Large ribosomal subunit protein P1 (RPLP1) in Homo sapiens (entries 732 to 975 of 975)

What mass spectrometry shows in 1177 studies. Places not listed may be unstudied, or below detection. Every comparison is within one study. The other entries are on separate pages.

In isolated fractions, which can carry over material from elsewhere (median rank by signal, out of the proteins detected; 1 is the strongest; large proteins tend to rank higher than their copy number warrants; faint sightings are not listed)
  SK-N-AS cells, plasma membrane; no. 230 of 4400 (1 study)
  HCT116 cells, culture medium; no. 190 of 2500 (1 study)
  iPSC-derived astrocytes, extracellular vesicles; no. 230 of 3600 (1 study)
  pancreatic ductal adenocarcinoma cells, secretome; no. 210 of 3100 (1 study)
  brain microvascular endothelial cells, extracellular vesicles; no. 190 of 2200 (2 studies, 180 to 190)
  virions (Human betaherpesvirus 5 with Homo sapiens); no. 210 of 2800 (1 study)
  HEK293 cells, extracellular vesicles; no. 120 of 770 (1 study)
  fibroblasts, mitochondria-enriched membranes; no. 230 of 3100 (1 study)
  HEK293T cells, mitochondria; no. 220 of 2800 (3 studies, 140 to 280)
  retina, extracellular vesicles; no. 150 of 1300 (1 study)
  SW480 cells, culture medium; no. 320 of 5100 (1 study)
  HCT116 cells, mitochondria; no. 240 of 2700 (1 study)
  Jurkat cells, SMA-resistant membranes; no. 180 of 1500 (1 study)
  glioblastoma cells, mitochondria-associated membranes; no. 410 of 7500 (1 study)
  JEG-3 cells, extracellular vesicles (Homo sapiens with Zika virus); no. 200 of 1600 (1 study)
  JEG-3 cells, extracellular vesicles; no. 210 of 1600 (1 study)
  BLaER1 cells, chromatin; no. 360 of 4800 (1 study)
  HCT116 cells, membranes; no. 290 of 3100 (2 studies, 81 to 500)
  IMR-90 cells, soluble fraction; no. 440 of 7100 (1 study)
  HEK293 cells, mitochondria; no. 310 of 3100 (4 studies, 260 to 530)
  apoptotic bodies, extracellular vesicles; no. 260 of 2200 (1 study)
  liver, microsomes; no. 350 of 3800 (1 study)
  AC16 cells, extracellular vesicles; no. 260 of 2000 (1 study)
  MHCCLM3 cells, extracellular vesicles; no. 220 of 1500 (1 study)
  glioblastoma cells, culture medium; no. 280 of 2400 (1 study)
  HEK293 cells, cytosol; no. 280 of 2200 (2 studies, 16 to 540)
  liver, S9 fraction; no. 180 of 850 (1 study)
  KG-1a cells, SMA-resistant membranes; no. 320 of 2700 (1 study)
  C91/PL cells, virions (Homo sapiens with Human T-lymphotropic virus 1); no. 290 of 2100 (1 study)
  HCT116 cells, nucleus; no. 380 of 3500 (3 studies, 150 to 510)
  breast cancer cell lines, culture medium; no. 240 of 1500 (1 study)
  MDA-MB-231 cells, mitochondria; no. 300 of 2100 (1 study)
  PANC-1 cells, culture medium; no. 350 of 2800 (1 study)
  monocyte-derived macrophages, culture medium; no. 200 of 930 (1 study)
  trophectoderm stem cells, nanovesicles; no. 300 of 2100 (1 study)
  HEK293T cells, mitoribosomes; no. 170 of 580 (1 study)
  MCF-12F cells, mitochondria; no. 320 of 2100 (1 study)
  primary NK cells, extracellular vesicles; no. 310 of 1700 (1 study)
  AMO-1 cells, cell surface; no. 410 of 3000 (2 studies, 82 to 740)
  MIA PaCa-2 cells, culture medium; no. 390 of 2600 (2 studies, 360 to 410)
  RL95-2 cells, extracellular vesicles; no. 290 of 1400 (1 study)
  T47D cells, mitochondria; no. 360 of 2100 (1 study)
  MHCC97L cells, extracellular vesicles; no. 300 of 1500 (1 study)
  HEK293T cells, FUS droplets; no. 390 of 2400 (1 study)
  MIHA cells, extracellular vesicles; no. 360 of 1800 (1 study)
  RPMI 8226 cells, cell surface; no. 410 of 2400 (1 study)
  Caco-2 cells, culture medium; no. 390 of 2100 (2 studies, 160 to 620)
  RKO cells, culture medium; no. 410 of 2200 (1 study)
  liver, low-speed pellet; no. 530 of 3600 (1 study)
  induced pluripotent stem cells, culture medium; no. 360 of 1600 (1 study)
  HEK293T cells, culture medium; no. 360 of 1600 (1 study)
  C-33 A cells, cytoplasm; no. 440 of 2300 (1 study)
  Jurkat cells, extracellular vesicles; no. 640 of 4600 (1 study)
  MDS-L cells, nucleus; no. 480 of 2400 (1 study)
  pancreatic stellate cells, culture medium; no. 450 of 2100 (1 study)
  pancreatic cancer cell lines, culture medium; no. 420 of 1800 (1 study)
  cerebral cortex, microvessels; no. 780 of 6100 (1 study)
  PNT2 cells, membranes; no. 550 of 3000 (1 study)
  fetal cortex cerebroids, soluble ECM fraction; no. 540 of 2800 (1 study)
  MDA-MB-231 cells, extracellular vesicles; no. 460 of 2000 (2 studies, 300 to 610)
  SUP-B15 cells, cell surface; no. 500 of 2300 (1 study)
  ascites, extracellular vesicles; no. 420 of 1600 (2 studies, 390 to 440)
  BV-173 cells, cell surface; no. 530 of 2500 (1 study)
  retina, RIPA buffer extract; no. 710 of 4600 (1 study)
  Expi293F cells, extracellular vesicles; no. 570 of 2900 (1 study)
  BJ fibroblasts, protein aggregates; no. 420 of 1500 (1 study)
  MCF10A cells, extracellular vesicles; no. 500 of 2100 (1 study)
  HIPEC cells, extracellular vesicles; no. 540 of 2200 (1 study)
  KOPN-8 cells, cell surface; no. 530 of 2100 (1 study)
  neuroblastoma xenograft, plasma membrane; no. 760 of 4400 (1 study)
  RS4;11 cells, cell surface; no. 560 of 2400 (1 study)
  umbilical vein endothelial cells, mitochondria; no. 620 of 2900 (1 study)
  KBM-7 cells, chromatin; no. 660 of 3200 (1 study)
  seminal plasma, extracellular vesicles; no. 560 of 2200 (1 study)
  HIPEC cells, extracellular vesicles (Homo sapiens with Human betaherpesvirus 5); no. 570 of 2300 (1 study)
  MRC-5 cells, membranes; no. 640 of 2800 (1 study)
  TOM-1 cells, cell surface; no. 590 of 2300 (1 study)
  myoblasts, membranes; no. 680 of 3000 (1 study)
  HEK293 cells, nucleoplasm; no. 730 of 3400 (1 study)
  SK-BR-3 cells, membranes; no. 620 of 2500 (1 study)
  LS1034 cells, culture medium; no. 960 of 5700 (1 study)
  umbilical vein endothelial cells, mitochondria (Homo sapiens with Acinetobacter baumannii); no. 640 of 2600 (1 study)
  HEK293T cells, extracellular vesicles; no. 590 of 2100 (2 studies, 550 to 630)
  myeloma plasma cells, cell surface; no. 590 of 2000 (1 study)
  HEK293 cells, soluble fraction; no. 880 of 4300 (1 study)
  Caco-2 cells, membranes; no. 710 of 2600 (1 study)
  EBV B lymphoblastoid cells, cell surface; no. 760 of 2700 (1 study)
  K562 cells, mitochondria; no. 820 of 3100 (1 study)
  fetal cortex cerebroids, cellular CHAPS-soluble fraction; no. 790 of 2700 (1 study)
  MDA-MB-231 cells, membranes; no. 1000 of 4300 (1 study)
  HAP1 cells, mitochondria; no. 810 of 2700 (1 study)
  fibroblasts, organelles; no. 1300 of 6700 (1 study)
  retina, lysis buffer extract; no. 1100 of 4400 (1 study)
  pancreatic cancer cell lines, cell surface; no. 1000 of 3600 (1 study)
  fibroblasts, organelles (Homo sapiens with Murine respirovirus); no. 1500 of 6700 (1 study)
  engineered vascular tissue, soluble extract; no. 1600 of 8100 (1 study)
  naive pluripotent stem cells, chromatin; no. 1500 of 5600 (1 study)
  LAPC-4 cells, extracellular vesicles; no. 1600 of 5600 (1 study)

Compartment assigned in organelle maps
  ribosome; Flp-In 293 cells, U2OS cells, iNeurons, CFBE41o- cells

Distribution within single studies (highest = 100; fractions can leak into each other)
  haematopoietic and lymphoid cancer cell lines 100, bone cancer cell lines 86, prostate cancer cell lines 72, urinary tract cancer cells 70, down to thyroid cancer cells 47
  induced pluripotent stem cells 100, neural progenitor cells 58, cortical neurons 45
  OCI-AML2 cells 100, OCI-AML5 cells 97, SIG-M5 cells 84, NB4 cells 60, down to SET-2 cells 8
  KYSE-270 cells 100, COR-L24 cells 91, SU.86.86 cells 48, TT cells 27
  PANC-1 cells 100, MIA PaCa-2 cells 65, SW1990 cells 57, HPAC cells 54, down to AsPC-1 cells 13
  PH5CM-LTb1 cells 100, PH5CH cells 82, HLE cells 75, PH5CH-LTm cells 72, down to HepG2 cells 23
  pancreatic stellate cells 100, PANC-1 and stellate cell co-culture 27, PANC-1 cells 24
  PANC-1 and stellate cell co-culture 100, PANC-1 cells 73
  NIH:OVCAR-3 cells 100, ES-2 cells 72, A2780 cells 71, IGROV1 cells 67, down to SK-OV-3 cells 43
  bone marrow reticulocytes 100, reticulocytes 68

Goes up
  riboflavin-deficient vs 1 µM riboflavin medium, 144 h [human A375 melanoma cells]: 1.8-fold (n=5)
  doxycycline-induced EWSR1-FLI1 knockdown vs untreated [human A673 Ewing sarcoma cells with doxycycline-inducible EWSR1-FLI1 shRNA]: 2.8-fold (n=3)
  24 h after induction vs uninduced, both DMSO vehicle [chromatin fraction of human BLaER1 cells]: 1.8-fold (n=3)
  SARS-CoV-2 infection (24 h) vs mock [human Calu-3 cells]: 1.3-fold (n=3)
  96 h after BCR stimulation vs before stimulation [primary chronic lymphocytic leukemia B cells from peripheral blood of patients, cultured ex vivo]: 1.6-fold (n=6)
  FLAG-UPF3A overexpression vs wild type [human HEK293 cells]: quantified only in UPF3A overexpression (n=4)
  10 µM tebufenpyrad vs DMSO solvent control, 24 h [culture medium of differentiated human HepaRG cells]: 6.2-fold (n=3)
  HNF4A DNA-binding domain deletion vs wild type, at day 16 [immature hepatocytes (day 16 of differentiation) derived from human embryonic stem cells]: 1.6-fold (n=4)
  simvastatin (25 µM, 48 h) vs vehicle control [human HepG2 cells]: 5.4-fold (n=3, technical repeats)
  day 1 vs day 0 of neuronal differentiation [H9 human embryonic stem cells differentiating into induced neurons by NGN2 induction]: 4-fold (n=2)
  day 2 vs day 0 of neuronal differentiation [H9 human embryonic stem cells differentiating into induced neurons by NGN2 induction]: 2.8-fold (n=2)
  day 4 vs day 0 of neuronal differentiation [H9 human embryonic stem cells differentiating into induced neurons by NGN2 induction]: 2-fold (n=2)
  day 6 vs day 0 of neuronal differentiation [H9 human embryonic stem cells differentiating into induced neurons by NGN2 induction]: 2.2-fold (n=2); this study has 3 more such comparisons
  JC polyomavirus infection (day 14) vs mock infection [small extracellular vesicles from the supernatant of human iPSC-derived astrocytes]: 1.5-fold (n=4)
  JC polyomavirus infection (day 21) vs mock infection [small extracellular vesicles from the supernatant of human iPSC-derived astrocytes]: 1.5-fold (n=4)
  HSV-1 (MOI 0.1, 5 days) vs mock infection [human iPSC-derived (KOLF2.1J) neurons differentiated for 21 days]: 1.8-fold (n=3)
  HSV-1 (MOI 1, 5 days) vs mock infection [human iPSC-derived (KOLF2.1J) neurons differentiated for 21 days]: 1.6-fold (n=3)
  imatinib-resistant ImR vs parental K562, both drug-free [human K562 chronic myeloid leukemia cells and their imatinib-resistant derivative ImR]: 2.1-fold (n=4)
  polyomavirus BK nephropathy vs stable graft function control [formalin-fixed paraffin-embedded kidney transplant biopsies from patients]: 2.3-fold (n=5, technical repeats)
  hepatocellular carcinoma vs intrahepatic cholangiocarcinoma on normal liver [fresh-frozen tumour tissue from patients with liver or bile duct cancers]: 2-fold (n=6)
  lung adenocarcinoma vs matched adjacent normal lung [surgically resected lung tissue from lung adenocarcinoma patients]: 4.2-fold (n=22)
  stimulation (anti-CD3/CD28, IL-12, IL-18, 18 h) vs IL-2 only [IL-2 expanded human MAIT cells isolated from blood and cultured]: 1.5-fold (n=4)
  palbociclib (7 days) vs DMSO [serum-free culture medium of human MDA-MB-231 breast cancer cells]: 1.4-fold (n=3)
  E14 (1 µM, 18 h) vs DMSO [human MM.1S multiple myeloma cells]: 1.6-fold (n=4)
  10 µM TBBPS vs DMSO (8 days) [in vitro differentiated human SGBS adipocytes]: 2.4-fold (n=4)
  H2O2 (60 min) vs untreated [chromatin fraction of human U2OS cells]: 1.8-fold (n=4)

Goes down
  22Rv1 prostate cancer cells vs benign RWPE-1 cells, both in MEM [human 22Rv1 prostate cancer cells vs human RWPE-1 benign prostate epithelial cells]: 5.6-fold (n=3)
  osteogenic induction for 14 days vs growth medium (day 0), mock control cells [human ASC/TERT1 adipose-derived mesenchymal stem cells carrying an empty vector]: 1.6-fold (n=3)
  day 25 vs day 0 of differentiation [human cerebral organoids derived from stem cells]: 1.4-fold (n=4)
  14 days of differentiation (PBS) vs undifferentiated [human neural stem cells differentiated in culture for 14 days vs human neural stem cells in culture]: 2.9-fold (n=3)
  embryoid body differentiation vs undifferentiated stem cells [embryoid bodies differentiated from human H9 embryonic stem cells vs human H9 embryonic stem cells]: 1.4-fold (n=3)
  embryoid body differentiation vs undifferentiated stem cells [embryoid bodies differentiated from human HS980 embryonic stem cells vs human HS980 embryonic stem cells]: 1.4-fold (n=3)
  USP18 knockout vs wild type, both treated with IFN [human HAP1 cells]: 2.4-fold (n=3)
  IFNα2a vs untreated, in USP18 knockout [human HAP1 cells]: 2-fold (n=3)
  heat shock vs control [crude chromatin fraction of human HEK293 cells]: 1.8-fold (n=3)
  ATP5MG-tFT expression vs no fusion protein [human HEK293 Flp-In T-REx cells]: 1.6-fold (n=4)
  ATP5MG-tFT vs ILE-Deg-tFT expression [human HEK293 Flp-In T-REx cells]: 1.5-fold (n=4)
  chronic heat stress 39 °C for 4 days vs 37 °C, wild type [human HEK293T cells]: 1.7-fold (n=3)
  NDUFB10 knockout vs wild type [human HEK293T cells]: 2.1-fold (n=3)
  TIMMDC1 knockout vs wild type [human HEK293T cells]: 1.7-fold (n=3)
  ATP5PD knockout vs wild type [human HEK293T cells]: 1.6-fold (n=3)
  MG132 vs DMSO in complete medium [human HEK293T cells]: 1.6-fold (n=4)
  MG132 vs DMSO in cysteine-free medium [human HEK293T cells]: 1.9-fold (n=4)
  HNF4A SUMO consensus motif mutant (K365R, D367A) vs wild type, at day 9 [hepatic progenitor cells (day 9 of differentiation) derived from human embryonic stem cells]: 2.2-fold (n=4)
  MG132 (from 2 h after infection) vs no MG132, in vaccinia virus infection at 12 h [human HFFF-TERT fibroblasts]: 1.3-fold (n=3)
  narciclasine (24 h) vs DMSO [human HMC3 microglial cells]: 2-fold (n=3)
  Torin2 (24 h) vs DMSO [human HMC3 microglial cells]: 2.5-fold (n=3)
  miR-940 overexpression vs control pre-miR transfection [human HT-1080 fibrosarcoma cells]: 2.2-fold (n=4)
  25 µM mitragynine (24 h) vs DMSO vehicle [human HT-29 colorectal adenocarcinoma cells]: 2.4-fold (n=5)
  50 µM mitragynine (24 h) vs DMSO vehicle [human HT-29 colorectal adenocarcinoma cells]: 1.7-fold (n=5)
  SARS-CoV infection (48 h) vs mock [human Huh7 hepatoma cells]: 1.3-fold (n=3)
  5 uM alpha-amanitin (24 h) vs DMSO control [secretome (conditioned medium) of human Huh-7 cells]: 2.3-fold (n=2)
  replicative senescent vs proliferative, both ATP-supplemented [NP-40-soluble fraction of human IMR90 lung fibroblasts]: 1.7-fold (n=4)
  serum starvation (0.01% FBS, 1 day) vs complete medium [proliferative early-passage human IMR90 lung fibroblasts]: 1.7-fold (n=3)
  9 days of differentiation vs undifferentiated iPSCs [human iPSC-derived NGN2-induced glial-free excitatory neurons (igNeurons) differentiated from iPSCs]: 3.2-fold (n=3)
  day 15 vs day 9 of differentiation [human iPSC-derived NGN2-induced glial-free excitatory neurons (igNeurons) differentiated from iPSCs]: 1.7-fold (n=3)
  day 40 neurons vs undifferentiated iPSCs [human iPSC-derived NGN2-induced glial-free excitatory neurons (igNeurons) differentiated from iPSCs]: 4.8-fold (n=3)
  day 7 of neuronal induction vs undifferentiated iPSCs [human iPSC-derived cells carrying doxycycline-inducible NGN2, cultured feeder-free]: 2.7-fold (n=3)
  day 14 of neuronal induction vs undifferentiated iPSCs [human iPSC-derived cells carrying doxycycline-inducible NGN2, cultured feeder-free]: 4.1-fold (n=3)
  day 60 vs day 5 of maturation, cTnC D65A mutant [human iPSC-derived cardiomyocytes]: 6.8-fold (n=3)
  day 17 of differentiation vs day 0 [human induced pluripotent stem cells differentiated into keratinocytes in culture]: 1.7-fold (n=5)
  day 7 of neuronal differentiation vs undifferentiated iPSCs [human KOLF2.1J iPSCs differentiated into neurons in culture]: 3.5-fold (n=5)
  day 10 of neuronal differentiation vs undifferentiated iPSCs [human KOLF2.1J iPSCs differentiated into neurons in culture]: 4-fold (n=5)
  day 14 of neuronal differentiation vs undifferentiated iPSCs [human KOLF2.1J iPSCs differentiated into neurons in culture]: 4.7-fold (n=5)
  day 21 of neuronal differentiation vs undifferentiated iPSCs [human KOLF2.1J iPSCs differentiated into neurons in culture]: 5.3-fold (n=5)
  day 28 of neuronal differentiation vs undifferentiated iPSCs [human KOLF2.1J iPSCs differentiated into neurons in culture]: 6.6-fold (n=5)
  day 5 vs day 3 of doxycycline-induced NGN3 differentiation [human NGN3-inducible iPSC-derived neurons (NGN3m line) differentiated in culture]: 1.5-fold (n=3)
  day 7 of differentiation vs day 0 iPSCs [human Ff-I01 iPSCs differentiated into hepatocyte-like cells in 2D culture]: 1.4-fold (n=3)
  day 9 of differentiation vs day 0 iPSCs [human Ff-I01 iPSCs differentiated into hepatocyte-like cells in 2D culture]: 1.5-fold (n=3)
  day 11 of differentiation vs day 0 iPSCs [human Ff-I01 iPSCs differentiated into hepatocyte-like cells in 2D culture]: 2-fold (n=3)
  day 13 of differentiation vs day 0 iPSCs [human Ff-I01 iPSCs differentiated into hepatocyte-like cells in 2D culture]: 2.1-fold (n=3)
  PMA vs untreated, in SNORD91A-inactivated cells [human K562 cells with SNORD91A gene inactivated]: 1.6-fold (n=4)
  MALAT1 knockdown vs negative control [human LM3 hepatocellular carcinoma cells]: 2.1-fold (n=3)
  LNCaP prostate cancer cells vs benign RWPE-1 cells, both in MEM [human LNCaP prostate cancer cells vs human RWPE-1 benign prostate epithelial cells]: 5.8-fold (n=3)
  day 15 of differentiation vs day 0, wild type [human LUHMES cells differentiated towards neurons in culture]: 2.6-fold (n=3)
  palbociclib (7 days) vs DMSO, in serum-containing medium [human MDA-MB-231 breast cancer cells]: 1.5-fold (n=2)
  differentiation time point 10 vs time point 1 [human iPSC-derived patterned motor neurons]: 3.6-fold (n=2)
  neural progenitor cells vs pluripotent stem cells [neural progenitor cells differentiated from human induced pluripotent stem cells vs human induced pluripotent stem cells]: 1.7-fold (n=6)
  day 21 neural stem cells vs day 0 iPSCs [3D neural stem cell spheroids derived from human SBAD2 iPSCs by neural induction vs human SBAD2 induced pluripotent stem cells]: 1.6-fold (n=5)
  3 nM carfilzomib (16 h) vs DMSO [human OPM2 multiple myeloma cells]: 1.5-fold (n=3)
  pancreatoblastoma vs normal [formalin-fixed paraffin-embedded pancreas tissue from people]: 2.1-fold (n=9)
  pancreatic ductal adenocarcinoma vs normal [formalin-fixed paraffin-embedded pancreas tissue from people]: 3.2-fold (n=9)
  5 uM brequinar (24 h) vs DMSO [human PaTu-8902 pancreatic cancer cells]: 1.4-fold (n=3)
  5 uM brequinar (24 h) vs DMSO [human PaTu-8988T pancreatic cancer cells]: 1.4-fold (n=3)
  PC3 prostate cancer cells vs benign RWPE-1 cells, both in MEM [human PC3 prostate cancer cells vs human RWPE-1 benign prostate epithelial cells]: 4-fold (n=3)
  day 8 vs day 0 of neuronal induction, 2D culture [human ReNcell neural stem cells differentiated into neurons]: 1.6-fold (n=2)
  day 18 vs day 0 of neuronal induction, 2D culture [human ReNcell neural stem cells differentiated into neurons]: 1.6-fold (n=2)
  day 8 vs day 0 of neuronal induction, 3D culture [human ReNcell neural stem cells differentiated into neurons]: 1.4-fold (n=2)
  day 18 vs day 0 of neuronal induction, 3D culture [human ReNcell neural stem cells differentiated into neurons]: 2-fold (n=2)
  fixed for 20 min (1) vs fresh [single human RKO cells]: 1.9-fold (n=17)
  2 days after wounding vs 1 day after wounding [full-thickness skin biopsies from leg wounds of healthy older adults]: 1.4-fold (n=14)
  imidazo-pyrazole 3e (72 h) vs DMSO (72 h) [human SK-MEL-28 melanoma cells]: 3.7-fold (n=2)
  500 nM decitabine vs untreated [human SKOV3-IP1 ovarian cancer cells]: 2.7-fold (n=3)
  periprosthetic joint infection vs non-infectious arthroplasty failure [sonicate fluid from arthroplasty components removed at revision surgery from people]: 1.5-fold (n=24)
  Pladienolide B (1.5 nM, 48 h) vs untreated [human SW620 colorectal adenocarcinoma cells]: 1.6-fold (n=3)
  DON plus prostratin vs untreated [human U1 promonocytic cells latently infected with HIV-1]: 1.4-fold (n=3)
  laminar shear stress vs static [human umbilical vein endothelial cells (HUVEC) cultured under flow or static conditions]: 8.1-fold (n=4)
  oscillatory shear stress vs static [human umbilical vein endothelial cells (HUVEC) cultured under flow or static conditions]: 2.5-fold (n=4)
  laminar vs oscillatory shear stress [human umbilical vein endothelial cells (HUVEC) cultured under flow or static conditions]: 3.2-fold (n=4)
  reconditioning with whole blood vs decellularized [tissue-engineered human veins]: 1.4-fold (n=15)

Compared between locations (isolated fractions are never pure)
  nucleus vs cytosol, resting cells [Homo sapiens CD4+ T cells]: 4.9-fold lower (n=3)
  membrane/organelle fraction vs cytosol, resting cells [Homo sapiens CD4+ T cells]: 4.5-fold lower (n=3)
  nucleus vs cytoplasm in mock-infected cells [Homo sapiens cultured cells]: 4.5-fold higher (n=4)
  plasma membrane vs crude membrane in HBMEC/ciB cells [Homo sapiens HBMEC/ciB cells]: 1.5-fold lower (n=3)
  plasma membrane vs crude membrane in hCMEC/D3 cells [Homo sapiens hCMEC/D3 cells]: 1.5-fold lower (n=3)
  hepatic stellate cells vs hepatocytes [Homo sapiens]: 3.2-fold lower (n=3)
  HepG2 cells vs PH5CH hepatocytes [Homo sapiens]: 3.1-fold lower (n=3)
  neurites vs somata, wild-type ZNF804A [Homo sapiens iPSC-derived cortical neurons]: 7.3-fold lower (n=5)
  30,000 g pellet vs 10,000 g pellet [extracellular vesicles from conditioned medium of human Jurkat cells]: 4-fold lower (n=3)
  KURAMOCHI vs NIHOVCAR3 cells [Homo sapiens]: 1.7-fold lower (n=6)
  liver sinusoidal endothelial cells vs hepatocytes [Homo sapiens]: 5.5-fold lower (n=3)
  low-density vs normal-density neutrophils, both after surgery [Homo sapiens]: 2.4-fold higher (n=4)
  nucleus vs whole cell input [human neural stem cells]: 1.5-fold higher (n=4)
  nucleus vs cytosol [human neural stem cells]: 1.7-fold higher (n=4)
  fast-twitch vs slow-twitch fibers, before training [Homo sapiens skeletal muscle fibers]: 1.8-fold lower (n=5)
  small extracellular vesicles vs cell lysate [human SW480 colorectal cancer cells]: 8.8-fold lower (n=3)
  large extracellular vesicles vs cell lysate [human SW480 colorectal cancer cells]: 4.6-fold lower (n=3)
  large extracellular vesicles vs cell lysate [human SW620 colorectal cancer cells]: 5.7-fold lower (n=3)
  small membrane-bound remnants vs cell lysate [human SW620 colorectal cancer cells]: 1.7-fold lower (n=3)
  extracellular vesicles vs whole cell lysate [Homo sapiens trophectoderm stem cells]: 2.6-fold higher (n=6)

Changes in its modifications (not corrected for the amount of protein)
  S101 phosphorylation (P05386): USP7 inhibitor (2 h) vs untreated [human retinal pigment epithelial cells]: 1.4-fold lower (n=3)
  S101 phosphorylation (P05386): USP7 inhibitor (4 h) vs untreated [human retinal pigment epithelial cells]: 2.2-fold lower (n=2)
  S101 phosphorylation (P05386): okadaic acid vs untreated [human retinal pigment epithelial cells]: 1.6-fold lower (n=3)
  S101 phosphorylation (P05386): DYRK1B-SFB overexpression (doxycycline, 36 h) vs DYRK1B control line [human RPE1 epithelial cells]: 1.7-fold lower (n=2)
  S101 phosphorylation (P05386): 2 µM rosiglitazone vs solvent control [differentiated human SGBS adipocytes at day 12]: 2.9-fold higher (n=4)
  S101 phosphorylation (P05386): differentiated adipocytes (solvent) vs preadipocytes [differentiated human SGBS adipocytes at day 12 vs human SGBS preadipocytes]: 3-fold lower (n=4)
  S104 phosphorylation (P05386): CRP-XL (10 µg/ml, 5 min) vs resting [washed blood platelets from healthy adult volunteers]: 1.5-fold lower (n=5)
  S104 phosphorylation (P05386): z-VAD-FMK added to carfilzomib vs carfilzomib alone [human MM.1S multiple myeloma cells]: 2.4-fold higher (n=3)
  S104 phosphorylation (P05386): USP7 inhibitor (2 h) vs untreated [human retinal pigment epithelial cells]: 1.6-fold lower (n=3)
  S104 phosphorylation (P05386): USP7 inhibitor (4 h) vs untreated [human retinal pigment epithelial cells]: 2.4-fold lower (n=2)
  S104 phosphorylation (P05386): okadaic acid vs untreated [human retinal pigment epithelial cells]: 1.5-fold lower (n=3)
  S104 phosphorylation (P05386): DYRK1B-SFB overexpression (doxycycline, 36 h) vs DYRK1B control line [human RPE1 epithelial cells]: 1.8-fold lower (n=2)
  S104 phosphorylation (P05386): 2 µM rosiglitazone vs solvent control [differentiated human SGBS adipocytes at day 12]: 2.9-fold higher (n=4)
  S104 phosphorylation (P05386): differentiated adipocytes (solvent) vs preadipocytes [differentiated human SGBS adipocytes at day 12 vs human SGBS preadipocytes]: 3-fold lower (n=4)
  S83 phosphorylation (P05386): 10% serum (10 min) vs untreated [human DLD-1 cells]: 1.7-fold lower (n=4)